# At1g10590, At1g10590/F20B24_1, Arabidopsis thaliana [AT1G10590]

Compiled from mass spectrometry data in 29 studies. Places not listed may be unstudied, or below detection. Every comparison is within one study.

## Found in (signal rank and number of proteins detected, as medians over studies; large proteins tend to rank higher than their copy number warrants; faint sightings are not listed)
  seed | rank 390 of 4400 (2 studies, 300 to 480)
  root | rank 540 of 6600 (3 studies, 530 to 780)
  dry seed | rank 400 of 2800 (1 study)
  shoot | rank 980 of 5000 (2 studies, 640 to 1300)
  embryo | rank 860 of 1900 (1 study)
  seedling | rank 1400 of 4100 (8 studies, middle half 1200 to 1500)
  rosette | rank 1400 of 2500 (1 study)
  whole plant | rank 2000 of 4600 (5 studies, 1500 to 4100)
  mature pollen | rank 1900 of 3700 (1 study)
  leaf | rank 1900 of 3100 (5 studies, 580 to 2500)
  leaf epidermis (Arabidopsis thaliana with Fusarium graminearum) | rank 2500 of 3600 (1 study)

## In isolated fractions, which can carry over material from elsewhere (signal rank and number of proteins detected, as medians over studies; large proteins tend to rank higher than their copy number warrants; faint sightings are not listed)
  seed, polysomes | rank 320 of 5300 (1 study)
  seed, monosomes | rank 530 of 6300 (1 study)

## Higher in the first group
  seeds of Arabidopsis thaliana Col-0; 26 h vs 6 h after imbibition: 2.4× (n=3)
  seeds of Arabidopsis thaliana Col-0; 72 h vs 48 h after imbibition: 5.7× (n=3)
  seeds of Arabidopsis thaliana accession Cvi-0 vs seeds of Arabidopsis thaliana accession Col-0; Cvi-0 vs Col-0, imbibed seeds, monosomal fraction: 3.7× (n=3)

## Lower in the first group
  Arabidopsis thaliana Col-0 plants; carbon starvation vs control with carbon: 2× (n=4)
  Arabidopsis thaliana Col-0 plants; nitrogen starvation vs control with nitrogen: 1.6× (n=4)
  Arabidopsis thaliana plants; carbon starvation vs control with carbon, in atg5 knockout: 2.1× (n=4)
  Arabidopsis thaliana plants; nitrogen starvation vs control with nitrogen, in atg5 knockout: 1.8× (n=4); this study has 2 more such comparisons